## Xenopus laevis msh6, DNA mismatch repair protein [Q5FWN5]

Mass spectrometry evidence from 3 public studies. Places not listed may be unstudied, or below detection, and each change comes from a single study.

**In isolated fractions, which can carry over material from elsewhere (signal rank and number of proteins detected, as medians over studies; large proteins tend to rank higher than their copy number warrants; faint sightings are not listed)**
egg extract, chromatin — rank 220 of 1200 (1 study)

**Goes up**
sperm chromatin re-isolated from Xenopus laevis egg extract; UV-C irradiated DNA vs untreated DNA: quantified only in UV-C (n=4)
chromatin-bound proteins from sperm chromatin incubated in Xenopus laevis egg extract; UV-C (2000 J/m2) treated vs untreated sperm chromatin, both in mock-depleted extract: 180× (n=4)

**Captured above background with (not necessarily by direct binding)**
DNA-bead pull-downs from Xenopus laevis egg extract; DNA beads vs control: 100× (n=4)